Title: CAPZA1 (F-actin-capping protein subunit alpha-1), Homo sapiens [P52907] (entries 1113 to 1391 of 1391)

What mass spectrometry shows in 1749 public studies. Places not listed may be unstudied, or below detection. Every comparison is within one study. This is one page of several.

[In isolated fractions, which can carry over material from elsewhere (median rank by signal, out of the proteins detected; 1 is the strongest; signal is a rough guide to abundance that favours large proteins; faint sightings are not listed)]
iPSC-derived cardiomyocytes, culture medium [rank 370 of 1500 (1 study)]
HEK293 cells, nucleoplasm [rank 580 of 3700 (2 studies, 520 to 650)]
HCT116 cells, nucleus [rank 570 of 3500 (3 studies, 520 to 650)]
NCCIT cells, membranes [rank 560 of 3400 (1 study)]
HaCaT cells, culture medium [rank 320 of 1100 (1 study)]
K562 cells, extracellular vesicles [rank 400 of 1700 (2 studies, 320 to 490)]
LoVo cells, extracellular vesicles [rank 430 of 2000 (1 study)]
pancreatic cancer stem cells, culture medium [rank 370 of 1400 (1 study)]
K562 cells, lysosomes [rank 600 of 3700 (1 study)]
RPMI 8226 cells, cell surface [rank 410 of 1700 (1 study)]
HEK293 cells, nucleus [rank 350 of 1200 (1 study)]
dental pulp stem cells, culture medium [rank 480 of 2300 (1 study)]
virions (Zaire ebolavirus with Homo sapiens) [rank 580 of 3300 (1 study)]
HD-MB03 cells, nucleus [rank 470 of 2200 (1 study)]
nasal epithelial cells, mucus [rank 650 of 4000 (1 study)]
Kelly cells, plasma membrane [rank 600 of 3400 (1 study)]
fibroblasts, culture medium [rank 380 of 1300 (1 study)]
frontal cortex, aggregate-depleted supernatant [rank 410 of 1500 (1 study)]
HEK293 cells, exported nanoparticle-condensate complexes [rank 530 of 2500 (1 study)]
myoblasts, membranes [rank 580 of 3000 (1 study)]
lung cancer cell lines, culture medium [rank 690 of 4100 (1 study)]
brain microvascular endothelial cells, extracellular vesicles [rank 420 of 1500 (3 studies, 410 to 560)]
skin, cellular extract [rank 420 of 1500 (1 study)]
AsPC-1 cells, culture medium [rank 400 of 1300 (1 study)]
HEK293T cells, mitochondria [rank 570 of 2800 (1 study)]
A549 cells, late endosomes (Homo sapiens with Influenza A virus) [rank 930 of 7200 (1 study)]
colorectal cancer organoids, culture medium [rank 670 of 3700 (1 study)]
Caco-2 cells, culture medium [rank 500 of 2100 (2 studies)]
HCC4018 cells, culture medium [rank 420 of 1500 (1 study)]
NCI-H358 tumoroids, extracellular matrix extract [rank 560 of 2500 (1 study)]
MIHA cells, extracellular vesicles [rank 480 of 1800 (1 study)]
bronchial epithelial cells, mucus [rank 720 of 4000 (1 study)]
HEK293T cells, lysosomes [rank 600 of 2700 (1 study)]
myeloma plasma cells, cell surface [rank 510 of 2000 (1 study)]
HEK293 cells, soluble fraction [rank 750 of 4300 (1 study)]
cerebral cortex, microvessels [rank 900 of 6100 (1 study)]
N/TERT keratinocytes, cell surface [rank 620 of 2800 (1 study)]
pancreatic cancer cell lines, culture medium [rank 750 of 4100 (1 study)]
cancer-associated fibroblasts, culture medium [rank 750 of 4100 (1 study)]
bronchoalveolar lavage fluid, depleted of abundant proteins [rank 480 of 1700 (1 study)]
glioblastoma cells, culture medium [rank 570 of 2300 (2 studies, 500 to 630)]
kidney organoids, extracellular matrix [rank 700 of 3500 (1 study)]
C-33 A cells, cytoplasm [rank 580 of 2300 (1 study)]
appendix, lysosome-enriched fraction [rank 560 of 2100 (1 study)]
pancreatic cancer cell lines, cell surface [rank 730 of 3600 (1 study)]
U2OS cells, mitochondria [rank 570 of 2100 (1 study)]
stem cells from human exfoliated deciduous teeth, culture medium [rank 580 of 2100 (1 study)]
SUIT-2 cells, culture medium [rank 550 of 1900 (1 study)]
MCF7 cells, membrane and organelle fraction [rank 540 of 1800 (1 study)]
SH-SY5Y cells, plasma membrane [rank 870 of 4600 (1 study)]
KM12L4a cells, culture medium [rank 680 of 2700 (1 study)]
HEK293T cells, extracellular vesicles [rank 610 of 2100 (3 studies, 460 to 610)]
colorectal cancer cell lines, culture medium [rank 850 of 4100 (1 study)]
HAP1 cells, nucleus [rank 670 of 2400 (1 study)]
hippocampus, lysis buffer extract [rank 900 of 4300 (1 study)]
angular gyrus, sarkosyl-insoluble fraction [rank 890 of 4000 (1 study)]
IMR-90 cells, insoluble fraction [rank 1200 of 7300 (1 study)]
SH-SY5Y cells, mitochondria [rank 770 of 3000 (1 study)]
TOM-1 cells, cell surface [rank 680 of 2300 (1 study)]
HEK293 cells, mitochondria [rank 840 of 3400 (3 studies, 520 to 1100)]
BV-173 cells, cell surface [rank 730 of 2500 (1 study)]
PANC-1 cells, extracellular vesicles [rank 740 of 2500 (1 study)]
U2OS cells, mitochondria-enriched membranes [rank 910 of 3900 (1 study)]
brain white matter, myelin [rank 1000 of 4600 (1 study)]
K562 cells, mitochondria insoluble fraction [rank 800 of 2700 (1 study)]
MM.1S cells, cell surface [rank 850 of 2900 (1 study)]
L363 cells, cell surface [rank 870 of 3000 (1 study)]
HEK293 cells, Sarkosyl-soluble fraction [rank 940 of 3300 (1 study)]
K562 cells, mitochondria [rank 940 of 3100 (1 study)]
Huh7 cells, cytoplasm [rank 1300 of 5700 (1 study)]
liver, low-speed pellet [rank 1000 of 3600 (1 study)]
KBM-7 cells, chromatin [rank 960 of 3200 (1 study)]
HEK293 cells, chromatin [rank 1100 of 4500 (1 study)]
RPE1 cells, chromatin [rank 1200 of 4600 (1 study)]
fibroblasts, organelles (Homo sapiens with Murine respirovirus) [rank 1500 of 6700 (1 study)]
K562 cells, NP-40-soluble fraction [rank 1300 of 5400 (1 study)]
spinal cord, synaptoneurosomes [rank 1400 of 5500 (1 study)]
fibroblasts, organelles [rank 1600 of 6700 (1 study)]
metastatic melanoma tissue, extracellular vesicles [rank 1500 of 6000 (1 study)]
fibroblasts, nucleus (Homo sapiens with Murine respirovirus) [rank 1900 of 6600 (1 study)]
fibroblasts, nucleus [rank 2000 of 6600 (1 study)]

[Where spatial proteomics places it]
cytoplasm [MRC-5 cells, fibroblasts]
actin cytoskeleton [U2OS cells, HEK293 cells]
cytosol [THP-1 cells, HaCaT cells, iPSC-CMs]

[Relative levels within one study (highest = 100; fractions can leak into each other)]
haematopoietic and lymphoid cancer cell lines 100, ovary cancer cell lines 70, kidney cancer cell lines 70, breast cancer cell lines 70, down to liver cancer cell lines 54
HCC70 cells 100, HCC1937 cells 82, BT-549 cells 78, MCF7 cells 70, down to HCC1187 cells 51
Kupffer cells 100, hepatic stellate cells 65, liver sinusoidal endothelial cells 38, hepatocytes 25
foreskin fibroblasts 100, embryoid bodies 50, induced pluripotent stem cells 46
HT-29 cells 100, RKO cells 79, induced pluripotent stem cells 53
foreskin fibroblasts 100, embryoid bodies 65, embryonic stem cells 53
foreskin fibroblasts 100, embryoid bodies 73, embryonic stem cells 52
BV-173 cells cell surface 100, REH cells cell surface 98, TOM-1 cells cell surface 92, KOPN-8 cells cell surface 87, down to RS4;11 cells cell surface 33
TALL-104 cells 100, CCRF-HSB-2 cells 73, COG-LL-356h cells 72, MOLT-13 cells 72, down to 697 cells 48
MDA-MB-453 cells extracellular vesicles 100, MDA-MB-231 cells extracellular vesicles 22, ZR-75 cells extracellular vesicles 21, MCF7 cells extracellular vesicles 21
KYSE-270 cells 100, SU.86.86 cells 94, COR-L24 cells 53, TT cells 40
Hs 766T cells 100, AsPC-1 cells 67, MIA PaCa-2 cells 64, PL45 cells 48
HFE cells 100, NUGC cells 95, MKN cells 37
iPSC-derived endothelial cells 100, HUVEC 80, induced pluripotent stem cells 46
fractions of trophectoderm stem cells: extracellular vesicles 100, whole 68, nanovesicles 6
Jurkat cells 100, SK-N-AS cells 90, CAL-33 cells 79, HEK293T cells 46
U2OS cells 100, RPE1 cells 83, HCT116 cells 60, HEK293T cells 49
SNU-387 cells 100, HLE cells 54, HLF cells 48, PH5CH hepatocytes 47, down to HuH-1 cells 26
A431 cells 100, LPS141 cells 100, MCF7 cells 82, K562 cells 81, down to NCI-H1975 cells 49
SW1990 cells 100, PANC-1 cells 97, HPAC cells 97, Panc 10.05 cells 62, down to MIA PaCa-2 cells 52
SNU-387 cells 100, PH5CH-LTm cells 60, PH5CM-LTb1 cells 56, HLE cells 54, down to HuH-1 cells 27
NCI-H23 cells culture medium 100, NCI-H1437 cells culture medium 47, NCI-H1975 cells culture medium 31
KURAMOCHI cells 100, JHOC-5 cells 64, SK-OV-3 cells 54, ES-2 cells 50, down to NIH:OVCAR-3 cells 37
gastric tumor tissue immune cells 100, gastric tumor stroma 62, gastric tumor tissue 33
MCF-12F cells mitochondria 100, MDA-MB-231 cells mitochondria 30, T47D cells mitochondria 17
fractions of HEK293T cells: microsomes 100, whole 84, REEP5-positive ER membrane vesicles 45
fractions of MDA-MB-231 cells: large extracellular vesicles 100, motile vesicles 94, blebbisomes 80, small extracellular vesicles 41

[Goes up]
PeS-9 (4 µM, 48 h) vs DMSO vehicle — human 22Rv1 prostate cancer cells — 1.8× (n=3)
term vs second trimester gestation — extracellular vesicles isolated from human amniotic fluid — 1.6× (n=6)
activated platelet-rich plasma vs platelet-poor plasma — blood plasma fractions of elderly patients after depletion of abundant proteins — 10× (n=32)
bone marrow (immature) reticulocytes vs circulating reticulocytes — human bone marrow reticulocytes vs human circulating reticulocytes isolated from peripheral blood — 1.7× (n=4)
hESC-macrophage engraftment vs no macrophages, day 3 — engineered cardiac microtissues from human embryonic stem cell-derived cardiomyocytes and fibroblasts — 1.7× (n=7)
day 43 vs day 0 of differentiation — human cerebral organoids derived from stem cells — 1.3× (n=4)
subarachnoid hemorrhage vs control — cerebrospinal fluid from human patients — 1.8× (n=4)
embryoid body differentiation vs undifferentiated stem cells — embryoid bodies differentiated from human HS980 embryonic stem cells vs human HS980 embryonic stem cells — 1.4× (n=3)
Alzheimer's disease (Braak 4-6) vs non-demented controls (Braak 0-3) — frontal cortex tissue homogenates from human donors — 1.7× (n=30)
Httex1 72Q-GFP vs GFP alone — urea-soluble insoluble fraction of human HEK293 cells transfected with huntingtin exon 1 constructs — 2.5× (n=3)
14 days on 3D PDMS scaffolds vs day 0 — CD34-positive hematopoietic stem cells from mobilized peripheral blood of healthy donors, expanded in vitro — 1.6× (n=4)
IQGAP1 knockout vs parental — human HFE145 gastric epithelial cells — 1.5× (n=4)
ATRA (10 µM, 72 h) vs no ATRA, wild type — human HL-60 cells — 1.6× (n=2)
sodium butyrate (0.5 mM, 5 days) vs undifferentiated — human HL-60 clone 15 cells — 1.8× (n=4)
sodium butyrate plus IL-5 (5 days) vs undifferentiated — human HL-60 clone 15 cells — 1.7× (n=4)
day 7 vs day 0 of differentiation — human imBMEP-A immortalized bone marrow erythroid progenitor cells — 2× (n=8)
induced hepatocytes vs iPSCs, both control — induced hepatocytes differentiated from human iPSCs in culture vs human induced pluripotent stem cells — 1.6× (n=5)
day 2 vs day 0 of neuronal differentiation — H9 human embryonic stem cells differentiating into induced neurons by NGN2 induction — 1.3× (n=2)
day 4 vs day 0 of neuronal differentiation — H9 human embryonic stem cells differentiating into induced neurons by NGN2 induction — 1.6× (n=2)
day 6 vs day 0 of neuronal differentiation — H9 human embryonic stem cells differentiating into induced neurons by NGN2 induction — 1.7× (n=2)
day 8 vs day 0 of neuronal differentiation — H9 human embryonic stem cells differentiating into induced neurons by NGN2 induction — 2× (n=2); this study has 5 more such comparisons
9 days of differentiation vs undifferentiated iPSCs — human iPSC-derived NGN2-induced glial-free excitatory neurons (igNeurons) differentiated from iPSCs — 1.9× (n=3)
day 40 neurons vs undifferentiated iPSCs — human iPSC-derived NGN2-induced glial-free excitatory neurons (igNeurons) differentiated from iPSCs — 1.7× (n=3)
aneurysm tissue without thrombus vs control aorta — infrarenal abdominal aorta tissue from human adults — 1.6× (n=5)
pro-fibrotic conditions (no bFGF, higher seeding density) vs control (bFGF) — decellularized extracellular matrix deposited by iPSC-derived cardiac fibroblasts — 2.1× (n=3)
iPSC-derived endothelial cells (day 21) vs undifferentiated iPSCs — human iPSC-derived endothelial cells vs human induced pluripotent stem cells — 2.1× (n=3)
day 17 of differentiation vs day 0 — human induced pluripotent stem cells differentiated into keratinocytes in culture — 2× (n=5)
day 10 of neuronal differentiation vs undifferentiated iPSCs — human KOLF2.1J iPSCs differentiated into neurons in culture — 1.7× (n=5)
day 14 of neuronal differentiation vs undifferentiated iPSCs — human KOLF2.1J iPSCs differentiated into neurons in culture — 1.7× (n=5)
day 21 of neuronal differentiation vs undifferentiated iPSCs — human KOLF2.1J iPSCs differentiated into neurons in culture — 1.7× (n=5)
day 28 of neuronal differentiation vs undifferentiated iPSCs — human KOLF2.1J iPSCs differentiated into neurons in culture — 1.7× (n=5)
day 17 of differentiation vs day 0 iPSCs — human Ff-I01 iPSCs differentiated into hepatocyte-like cells in 2D culture — 1.4× (n=2)
day 21 of differentiation vs day 0 iPSCs — human Ff-I01 iPSCs differentiated into hepatocyte-like cells in 2D culture — 1.3× (n=3)
apical-out suspension culture vs Matrigel culture, both in differentiation medium for 6 days — human jejunal enteroids derived from adult stem cells — 1.7× (n=4)
lymphocyte-rich hepatocellular carcinoma vs adjacent normal tissue — formalin-fixed paraffin-embedded liver tissue from patients with hepatocellular carcinoma — 1.5× (n=13)
severe alcohol-related hepatitis vs healthy liver — RIPA-soluble protein fraction of human liver tissue — 1.6× (n=11)
10 nM R1881 vs ethanol vehicle — human LNCaP cells grown in charcoal-stripped serum medium — 1.8× (n=3)
cisplatin-resistant vs cisplatin-sensitive — human MDA-MB-231 triple-negative breast cancer cells — 1.7× (n=3)
palbociclib (7 days) vs DMSO, in serum-containing medium — human MDA-MB-231 breast cancer cells — 1.5× (n=2)
palbociclib (7 days) vs DMSO, serum-free medium for the last 24 h — human MDA-MB-231 breast cancer cells — 1.5× (n=3)
palbociclib (7 days) vs DMSO — serum-free culture medium of human MDA-MB-231 breast cancer cells — 1.6× (n=3)
3D neurosphere culture vs 2D monolayer culture — iPSC-derived neural stem cells from human donors — 1.4× (n=5)
pancreatic ductal adenocarcinoma vs normal — formalin-fixed paraffin-embedded pancreas tissue from people — 1.8× (n=9)
palbociclib alone (enlarged) vs palbociclib plus Torin1 for 6 days — human RPE1 cells arrested in G1 with palbociclib — 1.3× (n=3)
formic acid vs water resuspension of the pellet — proteinase K-resistant amyloid-enriched pellet from human RT4 bladder cancer cells — 3.7× (n=3)
8 days vs 0 min of differentiation — human pluripotent stem cells differentiating into cerebral organoids — 1.3× (n=4)
postoperative leakage vs no leakage, day 3 after surgery — postoperative abdominal drain fluid from patients after pancreatic surgery — 1.8× (n=14)
PMA-differentiated M0 macrophages vs undifferentiated THP-1 monocytes — PMA-differentiated human THP-1 macrophages vs human THP-1 cells — 1.8× (n=3)
H2O2 (20 min) vs untreated — chromatin fraction of human U2OS cells — 1.5× (n=4)
H2O2 (60 min) vs untreated — chromatin fraction of human U2OS cells — 1.7× (n=4)
recipients 4 weeks after transplantation vs donors before transplantation — urine of people in living kidney transplantation — 1.8× (n=23)
reconditioning with whole blood vs decellularized — tissue-engineered human veins — 2.6× (n=15)

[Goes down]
EBV infection (2 days) vs uninfected — primary B cells isolated from human peripheral blood and cultured — 1.5× (n=3)
EBV infection (4 days) vs uninfected — primary B cells isolated from human peripheral blood and cultured — 2.4× (n=3)
EBV infection (7 days) vs uninfected — primary B cells isolated from human peripheral blood and cultured — 2.4× (n=3)
EBV infection (14 days) vs uninfected — primary B cells isolated from human peripheral blood and cultured — 2.3× (n=3)
EBV infection (28 days) vs uninfected — primary B cells isolated from human peripheral blood and cultured — 2.3× (n=3)
adipogenic differentiation (14 days) vs undifferentiated — human bone marrow-derived mesenchymal stromal cells expanded in culture — 1.7× (n=5)
cortical organoids (IDMA medium) vs undifferentiated iPSCs — 10-week cortical organoids differentiated from human induced pluripotent stem cells vs human induced pluripotent stem cells (UCLiOO017-A-1 line) — 2.4× (n=3)
cortical organoids (BrainPhys medium) vs undifferentiated iPSCs — 10-week cortical organoids differentiated from human induced pluripotent stem cells vs human induced pluripotent stem cells (UCLiOO017-A-1 line) — 3.3× (n=3)
30 days of differentiation vs undifferentiated stem cells — human neocortex-derived neuroepithelial stem cell cultures — 1.9× (n=3)
60 days of differentiation vs undifferentiated stem cells — human neocortex-derived neuroepithelial stem cell cultures — 1.9× (n=3)
90 days of differentiation vs undifferentiated stem cells — human neocortex-derived neuroepithelial stem cell cultures — 1.8× (n=3)
120 days of differentiation vs undifferentiated stem cells — human neocortex-derived neuroepithelial stem cell cultures — 1.6× (n=2)
iPSC 201B7 vs parental dermal fibroblasts — human induced pluripotent stem cells 201B7 vs human dermal fibroblasts HDF1388 in culture — 2.3× (n=3)
day 60 vs day 5 of maturation, cTnC D65A mutant — human iPSC-derived cardiomyocytes — 2.2× (n=3)
erdafitinib-resistant vs parental — human JMSU1 bladder cancer cells — 2× (n=3)
imatinib-resistant ImR vs parental K562, both drug-free — human K562 chronic myeloid leukemia cells and their imatinib-resistant derivative ImR — 1.4× (n=4)
PUM2 siRNA vs non-targeting siRNA — human KGN granulosa tumor cells — 1.6× (n=3)
hepatocellular carcinoma vs intrahepatic cholangiocarcinoma on normal liver — fresh-frozen tumour tissue from patients with liver or bile duct cancers — 2.1× (n=6)
MALAT1 knockdown vs negative control — human LM3 hepatocellular carcinoma cells — 1.6× (n=3)
LNCaP prostate cancer cells vs benign RWPE-1 cells, both in MEM — human LNCaP prostate cancer cells vs human RWPE-1 benign prostate epithelial cells — 2× (n=3)
lung adenocarcinoma vs matched adjacent normal lung — surgically resected lung tissue from lung adenocarcinoma patients — 2× (n=22)
3T3-L1A-derived extracellular vesicles (2 µg/ml, 48 h) vs untreated — human MCF-7 breast cancer cells — 2.2× (n=9)
day 8 vs day 0 of neuronal induction, 3D culture — human ReNcell neural stem cells differentiated into neurons — 1.4× (n=2)
day 18 vs day 0 of neuronal induction, 3D culture — human ReNcell neural stem cells differentiated into neurons — 1.7× (n=2)
oxaliplatin vs untreated, both with OGT knockdown — human SW620 colorectal cancer cells — 1.6× (n=3)
chronic vs acute stimulation at day 8 — in vitro stimulated primary human T cells — 1.5× (n=3)
day 90 vs day 60 — intact dorsal forebrain-enriched telencephalic organoids grown from human H9 embryonic stem cells — 1.4× (n=3)

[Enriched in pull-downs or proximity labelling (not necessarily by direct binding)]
StcE E447D pull-down vs unenriched lysate — StcE E447D mucin pull-downs from human Capan-2 pancreatic cancer cell lysate vs human Capan-2 pancreatic cancer cell lysate — 22× (n=3)
IL-12alpha co-IP vs empty vector, both UV-irradiated — co-immunoprecipitates from transfected human cells — 4.3× (n=3)
IL-23alpha co-IP vs empty vector, both UV-irradiated — co-immunoprecipitates from transfected human cells — 6.5× (n=3)
modified AMANZI A RNA pull-down vs sense control RNA pull-down — RNA pull-downs from nuclear extract of human cultured cells — 2.1× (n=3)
unmodified AMANZI A RNA pull-down vs sense control RNA pull-down — RNA pull-downs from nuclear extract of human cultured cells — 2× (n=3)
AMANZI G RNA pull-down vs sense control RNA pull-down — RNA pull-downs from nuclear extract of human cultured cells — 2.2× (n=3)
FLAG-TurboID-UPF1 vs FLAG-TurboID alone, in SMG7 knockout cells with SMG5 knockdown — streptavidin pull-downs of biotinylated proteins from human Flp-In T-REx 293 cells expressing FLAG-TurboID constructs — quantified only in UPF1 KO+SMG5 KD (n=3)
BirA-ADAR1 p110 EAA mutant vs BirA-GFP, untreated — BioID proximity-labeling pull-downs from human Flp-In T-REx 293 cells — quantified only in p110 EAA untreated (n=3)
anti-Protrudin immunoprecipitation vs no-antibody control — immunoprecipitates from DSP-crosslinked human HCT116 cells — 3.5× (n=3)
FLAG-BGRL pull-down vs empty vector — anti-FLAG pull-downs from human HCT116 cells — 3.1× (n=6)
FLAG-KBP1 pull-down vs empty vector — anti-FLAG pull-downs from human HCT116 cells — 10× (n=7)
RPN11-biotin pull-down vs untagged wild-type control, not crosslinked — streptavidin pull-downs from human HCT116 cells — 2.2× (n=2)
CBL-70Z pull-down vs empty vector — Myc-trap pull-downs from human HEK293 cells overexpressing Myc-tagged protein — 4.4× (n=3)
BirA*-FLAG-HDLBP induced (doxycycline) vs uninduced, both with biotin — streptavidin pull-downs of biotinylated proteins from human HEK293 Flp-In T-REx cells carrying BirA*-FLAG-HDLBP — quantified only in HDLBP BioID (n=2)
FLAG-YARS1 pull-down vs FLAG tag alone — anti-FLAG pull-downs from human HEK293T cells transfected with FLAG-tagged YARS1 vs anti-FLAG pull-downs from human HEK293T cells transfected with FLAG tag only — 2.4× (n=3)
HA-NS1 (F103/M106, G184) pull-down vs untransfected control — anti-HA pull-downs from human HEK293T cells — 22× (n=4)
alk-16 labelling vs DMSO, both hydroxylamine eluted — click chemistry streptavidin pull-downs (hydroxylamine eluted) from human HEK293T cells — 2.2× (n=3)
anti-GFP vs anti-IgG pull-down, cells expressing GFP — immunoprecipitates from human HEK293T cells — 3.1× (n=3)
BioID2-LRRK2 pull-down vs BioID2 tag alone — BioID2 streptavidin pull-downs from human HEK293T cells — 3.9× (n=9)
FLAG-STREP-Elongin-C/MYC-Elongin-B pull-down vs FLAG-STREP empty vector pull-down — anti-FLAG/STREP affinity purifications from human HEK293T cells — 4.7× (n=3)
AKAP2 pull-down vs empty vector pull-down — Strep-Tactin pull-downs from human HEK293T cells — 20× (n=3)
RPL19-9xFLAG pull-down vs parental HEK293T pull-down — anti-FLAG pull-downs from human HEK293T cells — 2× (n=4)
MCP-BEL1-VP16x2 pull-down vs unfused MCP pull-down — anti-FLAG pull-downs from human HEK293T cells expressing dCas9 and a CXCR4-targeting gRNA — 2.3× (n=4)
MCP-VP16x2-BEL1 pull-down vs unfused MCP pull-down — anti-FLAG pull-downs from human HEK293T cells expressing dCas9 and a CXCR4-targeting gRNA — 2.5× (n=4)
MCP-E1A-HSF1-MLLx3 pull-down vs unfused MCP pull-down — anti-FLAG pull-downs from human HEK293T cells expressing dCas9 and a CXCR4-targeting gRNA — 2.1× (n=4)
MCP-VIRF2-ICP4-11-MLLx3 pull-down vs unfused MCP pull-down — anti-FLAG pull-downs from human HEK293T cells expressing dCas9 and a CXCR4-targeting gRNA — 3.2× (n=4)
BBS6-GFP pull-down vs GFP alone — anti-GFP pull-downs from human HEK293T cells transfected with GFP constructs — quantified only in BBS6 bait (n=4)
FLAG-BGRL pull-down vs empty vector — anti-FLAG pull-downs from human HKE3 cells — 4.1× (n=8)
FLAG-KBP1 pull-down vs empty vector — anti-FLAG pull-downs from human HKE3 cells — 28× (n=7)
anti-AAK1 IP from wild-type vs AAK1 knockout cells — anti-AAK1 immunoprecipitates from human hTERT RPE1 cells — 8.1× (n=4)
anti-NOP14 pull-down vs isotype IgG control, DMSO-treated cells — antibody pull-downs from DSSO-crosslinked human Jurkat cells — 2.7× (n=4)
StcE E447D pull-down vs unenriched lysate — StcE E447D mucin pull-downs from human K562 leukemia cell lysate vs human K562 leukemia cell lysate — 24× (n=3)
FLAG-GFP PPP2R1A pull-down vs FLAG-GFP alone — FLAG-GFP tandem affinity purifications from human MDA-MB-231 cells — quantified only in MDA PPP2R1A (n=3)
TLR7 probe vs IgG control — streptavidin pull-downs of cell-surface proximity-labelled human MEL562 melanoma cells — quantified only in TLR7 probe (n=3)
MFN2 pull-down vs IgG control pull-down, in wild-type cells — anti-MFN2 immunoprecipitations from human MShef11 embryonic stem cells vs anti-IgG control immunoprecipitations from human MShef11 embryonic stem cells — 2.2× (n=3)
StcE E447D pull-down vs unenriched lysate — StcE E447D mucin pull-downs from human OVCAR-3 ovarian cancer cell lysate vs human OVCAR-3 ovarian cancer cell lysate — 28× (n=3)
surface-biotinylated capture vs control capture, hypoxia — streptavidin pull-downs from patient-derived glioblastoma culture U3017MG — 5.2× (n=3)
TwinStrep-CCT7 pull-down vs mock translation — StrepTactin pull-downs from in vitro translation reactions in rabbit reticulocyte lysate — quantified only in CCT7 bait (n=3)
TwinStrep-CCT7 vs 3xFLAG-CCT7, StrepTactin pull-downs — StrepTactin pull-downs from in vitro translation reactions in rabbit reticulocyte lysate — quantified only in CCT7 bait (n=3)
StcE E447D pull-down vs unenriched lysate — StcE E447D mucin pull-downs from human SK-BR-3 breast cancer cell lysate vs human SK-BR-3 breast cancer cell lysate — 17× (n=3)
Flag-Tet2CD pull-down vs empty vector pull-down — anti-FLAG pull-downs from human SW620 colon cancer cells — quantified only in SW620 Tet2CD (n=3, technical repeats)
anti-phospho-STAT3 (Y705) pull-down vs IgG control pull-down, scrambled siRNA — pull-downs from human primary CD4+ T cells differentiated in culture into Th17 cells — 26× (n=4)

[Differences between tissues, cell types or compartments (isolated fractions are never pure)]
EV-rich SEC fraction vs bulk protein SEC fraction — Homo sapiens ascites — 2.8× higher (n=12)
density fraction 4 (endo-lysosomal-enriched EVs) vs fraction 1 (plasma membrane-enriched EVs) — extracellular vesicles isolated by density gradient from postmortem brain tissue of individuals with Alzheimer's disease — 1.6× lower (n=8)
density fraction 7 (mitochondria-enriched EVs) vs fraction 4 (endo-lysosomal-enriched EVs) — extracellular vesicles isolated by density gradient from postmortem brain tissue of individuals with Alzheimer's disease — 1.5× lower (n=8)
density fraction 8 vs fraction 1 — extracellular vesicles isolated by density gradient from postmortem brain tissue of individuals with Alzheimer's disease — 2.4× lower (n=5)
P1 vs P2 subpopulation — small extracellular vesicles from human cardiac progenitor cell cultures, SEC-separated — 2.3× higher (n=4)
nucleus vs cytosol, resting cells — Homo sapiens CD4+ T cells — 2.7× lower (n=3)
membrane/organelle fraction vs cytosol, resting cells — Homo sapiens CD4+ T cells — 2.8× lower (n=3)
isolated cerebral vessels vs bulk cortical tissue — cortical brain tissue of healthy adult humans — 1.7× lower (n=4)
nucleus vs cytoplasm in mock-infected cells — Homo sapiens cultured cells — 1.6× lower (n=4)
exomeres vs extracellular vesicle pellet, 2D culture — conditioned medium of human DiFi colorectal cancer cells — 2.2× higher (n=3)
supermeres vs extracellular vesicle pellet, 2D culture — conditioned medium of human DiFi colorectal cancer cells — 2.6× higher (n=3)
embryonic stem cells vs foreskin fibroblasts — Homo sapiens — 1.9× lower (n=3)
fibroblasts vs embryonic stem cells — Homo sapiens — 1.8× higher (n=3)
fibroblasts vs iPSCs — Homo sapiens — 2.2× higher (n=3)
foreskin fibroblasts vs H9 embryonic stem cells — Homo sapiens — 1.9× higher (n=3)
foreskin fibroblasts vs HS980 embryonic stem cells — Homo sapiens — 1.9× higher (n=3)
nuclear vs cytoplasmic fraction, mock-infected — Homo sapiens foreskin fibroblasts — 3× higher (n=3)
nuclear fraction vs cytoplasmic fraction — Homo sapiens HEK293F cells — 1.7× higher (n=4)
hepatic stellate cells vs hepatocytes — Homo sapiens — 2.5× higher (n=3)
HT-29 cells vs iPSCs — Homo sapiens — 1.9× higher (n=3)
HUVECs vs iPSCs — Homo sapiens — 1.7× higher (n=3)
neurites vs somata, wild-type ZNF804A — Homo sapiens iPSC-derived cortical neurons — 2.1× higher (n=5)
30,000 g pellet vs 10,000 g pellet — extracellular vesicles from conditioned medium of human Jurkat cells — 1.9× higher (n=3)
100,000 g pellet vs 10,000 g pellet — extracellular vesicles from conditioned medium of human Jurkat cells — 2.2× higher (n=3)
KURAMOCHI vs OVSAHO cells — Homo sapiens — 1.8× higher (n=6)
KURAMOCHI vs NIHOVCAR3 cells — Homo sapiens — 2.5× higher (n=6)
KURAMOCHI vs CAOV3 cells — Homo sapiens — 2× higher (n=6)
liver sinusoidal endothelial cells vs hepatocytes — Homo sapiens — 1.5× higher (n=3)
MoVes vs small EVs — extracellular vesicles from human MDA-MB-231 breast cancer cells — 2.3× higher (n=3)
MDA-MB-453 exosomes vs MCF7 exosomes — Homo sapiens extracellular vesicles — 4.3× higher (n=4)
RKO cells vs iPSCs — Homo sapiens — 1.5× higher (n=3)
RS4;11 B-ALL cells vs EBV B lymphoblastoid cells — Homo sapiens cell surface — 2× lower (n=3)
small extracellular vesicles vs cell lysate — human SW480 colorectal cancer cells — 4.6× higher (n=3)
large extracellular vesicles vs cell lysate — human SW480 colorectal cancer cells — 5.9× higher (n=3)
small membrane-bound remnants vs cell lysate — human SW480 colorectal cancer cells — 2.7× higher (n=3)
small extracellular vesicles vs cell lysate — human SW620 colorectal cancer cells — 4.8× higher (n=3)
large extracellular vesicles vs cell lysate — human SW620 colorectal cancer cells — 5.8× higher (n=3)
small membrane-bound remnants vs cell lysate — human SW620 colorectal cancer cells — 2.8× higher (n=3)
extruded nanovesicles vs whole cell lysate — Homo sapiens trophectoderm stem cells — 12× lower (n=5)
extracellular vesicles vs whole cell lysate — Homo sapiens trophectoderm stem cells — 1.5× higher (n=6)

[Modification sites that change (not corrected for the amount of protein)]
K19 acetylation (P52907): HDAC3 knockout with catalytically inactive HDAC3 vs wild type — human HAP1 cells — 1.6× lower (n=3)
K273 acetylation (P52907): HDAC3 knockout with catalytically inactive HDAC3 vs wild type — human HAP1 cells — 2.2× lower (n=3)
K97 acetylation (P52907): HDAC3 knockout with catalytically inactive HDAC3 vs wild type — human HAP1 cells — 1.5× lower (n=3)
S9 phosphorylation (P52907): DYRK1B-SFB overexpression (doxycycline, 36 h) vs DYRK1B control line — human RPE1 epithelial cells — 2× higher (n=2)
S9 phosphorylation (P52907): 4 days vs 0 min of differentiation — human pluripotent stem cells differentiating into cerebral organoids — 2.1× higher (n=4)
S9 phosphorylation (P52907): 8 days vs 0 min of differentiation — human pluripotent stem cells differentiating into cerebral organoids — 2.1× higher (n=4)
T63 phosphorylation (P52907): 4 days vs 0 min of differentiation — human pluripotent stem cells differentiating into cerebral organoids — 1.4× higher (n=4)